**Rattus norvegicus Protein RER1 (Rer1)**

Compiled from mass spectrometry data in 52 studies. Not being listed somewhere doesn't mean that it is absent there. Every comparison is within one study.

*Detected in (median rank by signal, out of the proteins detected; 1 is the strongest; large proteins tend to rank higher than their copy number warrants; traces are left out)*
prostate: rank 590 of 3900 (1 study)
bone marrow mesenchymal stromal cells: rank 1100 of 7300 (1 study)
kidney tubules: rank 1200 of 5900 (1 study)
glomerulus: rank 1400 of 6200 (1 study)
submandibular gland: rank 1300 of 4700 (1 study)
cultured neuronal cells: rank 1500 of 6300 (1 study)
hippocampus: rank 1900 of 8000 (3 studies, 1800 to 4800)
R28 cells: rank 1400 of 4200 (1 study)
RCS cells: rank 1300 of 3400 (1 study)
INS-1E cells: rank 2400 of 10000 (1 study)
primary hepatocytes: rank 1100 of 2200 (1 study)
kidney: rank 2100 of 7600 (2 studies, 1400 to 2700)
cardiac fibroblasts: rank 1300 of 2800 (1 study)
cardiomyocyte-neuron co-culture: rank 1200 of 2500 (1 study)
astrocytes: rank 1600 of 3700 (1 study)
cochlea: rank 1200 of 2000 (1 study)
atrial cardiomyocytes: rank 1800 of 4400 (1 study)
cardiomyocytes: rank 1800 of 4000 (3 studies, 1500 to 3400)
liver: rank 1600 of 3400 (9 studies, middle half 1500 to 1800)
INS-1 832/13 cells: rank 1700 of 3200 (1 study)
frontal cortex: rank 2300 of 5800 (2 studies, 84 to 4500)
trigeminal ganglion: rank 2200 of 4800 (1 study)
spinal cord: rank 2400 of 5700 (4 studies, 930 to 3900)
NR8383 cells: rank 2500 of 6000 (1 study)
neurointermediate lobe of pituitary: rank 2800 of 7000 (1 study)
medial amygdala: rank 2300 of 4500 (1 study)
INS-1 cells: rank 2400 of 5000 (1 study)
left atrium: rank 2700 of 5600 (1 study)
right atrium: rank 2700 of 5700 (1 study)
cortical neurons: rank 2500 of 4700 (1 study)
lateral septum: rank 2400 of 3800 (1 study)
PC12 cells: rank 2400 of 3600 (1 study)
left ventricle: rank 3100 of 5400 (1 study)
cerebral cortex: rank 2700 of 3900 (1 study)
heart: rank 2800 of 4300 (2 studies, 1200 to 4400)
cerebellar white matter: rank 3300 of 4900 (1 study)
cerebellum molecular layer: rank 3600 of 5100 (1 study)
primitive heart tube: rank 4900 of 7100 (1 study)
heart primordium: rank 5000 of 7200 (1 study)

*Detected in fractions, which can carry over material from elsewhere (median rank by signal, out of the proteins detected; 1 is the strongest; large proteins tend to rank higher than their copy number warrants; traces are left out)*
liver, microsomes: rank 310 of 5400 (1 study)
INS-1E cells, membranes: rank 1200 of 9300 (1 study)
L6 myoblasts, membranes: rank 1800 of 6200 (1 study)

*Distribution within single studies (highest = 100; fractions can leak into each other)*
left atrium 100, right atrium 83, left ventricle 70, right ventricle 26
fractions of INS-1E cells: membranes 100, whole 39, nucleus 19, cytoplasm 2

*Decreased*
3 days of differentiation vs undifferentiated myoblasts, in membrane-enriched fraction of rat L6 myoblast cell line differentiated into myotubes: 1.3-fold (n=3)
7-day myotubes vs undifferentiated myoblasts, in membrane-enriched fraction of rat L6 myoblast cell line differentiated into myotubes: 1.6-fold (n=3)

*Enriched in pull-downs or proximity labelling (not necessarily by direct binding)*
PDE2A2-mCherry pull-down vs mCherry alone, in RFP-Trap pull-downs from neonatal rat ventricular myocytes: quantified only in PDE2A2 bait (n=3)

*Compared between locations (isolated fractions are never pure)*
cytoplasm vs total lysate, in Rattus norvegicus INS-1E cells: 29-fold lower (n=3)
membrane fraction vs total lysate, in Rattus norvegicus INS-1E cells: 1.9-fold higher (n=3)
nucleus vs total lysate, in Rattus norvegicus INS-1E cells: 2.1-fold lower (n=3)
right atrium vs right ventricle, in heart tissue of rats: 3.2-fold higher (n=3)